== Acylcarnitine profile of A375 human melanoma xenograft tumors in mice on a control diet ==

A375 is a BRAF-mutant human melanoma cell line. Here it was grown as xenografts in immunocompromised mice fed a standard control diet. Whole tumors were snap-frozen, extracted in ethanol–phosphate buffer and analysed with a targeted LC-MS/MS panel for carnitine and its acyl esters. These esters reflect mitochondrial fatty-acid and amino-acid oxidation.

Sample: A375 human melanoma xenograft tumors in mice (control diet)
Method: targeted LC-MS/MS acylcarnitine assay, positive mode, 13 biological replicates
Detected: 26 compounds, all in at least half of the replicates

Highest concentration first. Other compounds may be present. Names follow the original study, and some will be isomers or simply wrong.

Rank	Metabolite
1	CAR 2:0
2	Carnitine
3	CAR 4:0
4	CAR 16:0
5	CAR 4:0;OH
6	CAR 18:0
7	CAR 18:1
8	CAR 3:0
9	Isobutyrylcarnitine
10	CAR 18:2
11	CAR 14:0
12	Isovalerylcarnitine
13	CAR 20:4
14	CAR 18:0;OH
15	CAR 6:0
16	CAR 16:0;OH
17	CAR 4:0;DC
18	CAR 5:1
19	CAR 12:0
20	CAR 8:0
21	CAR 6:0;OH
22	CAR 10:0
23	CAR 5:0
24	CAR DC5:0;3Me
25	CAR 16:1;OH
26	CAR 12:0;OH

Among the longer chains, palmitoyl-, stearoyl- and oleoylcarnitine lead. The tumors contain mouse stroma and blood, so part of the signal is host-derived.